== Mus musculus Arl11 – ADP-ribosylation factor-like protein 11 ==

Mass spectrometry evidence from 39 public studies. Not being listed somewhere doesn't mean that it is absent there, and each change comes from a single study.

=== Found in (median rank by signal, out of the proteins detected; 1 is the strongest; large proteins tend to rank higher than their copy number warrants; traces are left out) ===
  cortical GFP-negative cells: no. 1200 of 3200 (1 study)
  alveolar macrophages: no. 1300 of 4000 (1 study)
  Hoxb8-derived neutrophils: no. 1500 of 3900 (1 study)
  bone marrow-derived macrophages: no. 2100 of 6200 (8 studies, middle half 1500 to 2800)
  peritoneal macrophages: no. 2200 of 6800 (1 study)
  lung neutrophils: no. 1700 of 4200 (1 study)
  Hoxb8-derived macrophages: no. 2000 of 5100 (2 studies, 1800 to 2100)
  spinal cord macrophages: no. 2600 of 8400 (1 study)
  bone marrow-derived macrophages (Mus musculus with Mycobacterium avium): no. 1500 of 2100 (1 study)
  bone marrow neutrophils: no. 2100 of 4100 (2 studies, 1800 to 2300)
  liver-recruited macrophages: no. 2200 of 4600 (1 study)
  cultured microglia: no. 2800 of 7000 (1 study)
  hematopoietic progenitor cells: no. 2800 of 6600 (1 study)
  pelvis: no. 2800 of 6100 (1 study)
  forearm bone: no. 2800 of 6400 (1 study)
  BV-2 cells: no. 3200 of 8100 (1 study)
  mast cells: no. 3000 of 6600 (1 study)
  gonadal white adipocytes: no. 3300 of 7600 (1 study)
  femur: no. 3000 of 6200 (1 study)
  microglia: no. 3500 of 6100 (6 studies, 2100 to 6400)
  AML cells: no. 3400 of 5600 (1 study)
  IMG microglial cells: no. 4100 of 7700 (2 studies, 3500 to 4600)
  splenic red pulp macrophages: no. 3900 of 6400 (1 study)
  Hoxb8 progenitor cells: no. 3300 of 4800 (1 study)
  immortalized bone marrow-derived macrophages: no. 4000 of 6300 (1 study)
  ML-1 cells: no. 4400 of 7100 (1 study)

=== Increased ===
  medium from Atg7 knockout adipocytes vs medium from wild type adipocytes, both on high-fat diet, in medium conditioned for 24 h by gonadal white adipose tissue adipocytes from high-fat-diet-fed mice: 1.7-fold (n=4)
  day 4 neutrophils vs day 0 progenitors, control cells, in neutrophils differentiated from mouse Hoxb8 cells for 4 days vs mouse Hoxb8 cell-derived progenitors, before differentiation: 4.4-fold (n=3)
  CDAHFD vs regular chow, in liver of mice: quantified only in CDAHFD (n=6)
  Pkp2 conditional knockout vs control, in right ventricle of mice: 1.7-fold (n=5)

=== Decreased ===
  methyl beta-cyclodextrin (24 h) vs vehicle, in membrane fraction of bone marrow cells from INR leukemic mice cultured ex vivo: 1.7-fold (n=3)
  Compound 27 Elovl1 inhibitor (7 days) vs vehicle, in membrane fraction of bone marrow cells from INR leukemic mice co-cultured with bone marrow endothelial cells: 2.2-fold (n=3)
  LPS (24 h) vs untreated, in MARCKS knockout cells, in immortalized mouse macrophages with CRISPR MARCKS knockout: 2.2-fold (n=3)
  Ndufs4 knockout vs non-targeting control, in allograft tumors of mouse melanoma cells grown in C57BL/6 mice: 3.8-fold (n=4)

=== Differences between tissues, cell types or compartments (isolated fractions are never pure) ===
  GFP-positive interneurons vs GFP-negative cells, both from sham mice, in Mus musculus: quantified only in Sham GFP- (n=6)
  pDC vs cDC2, in Mus musculus: 4.4-fold higher (n=4)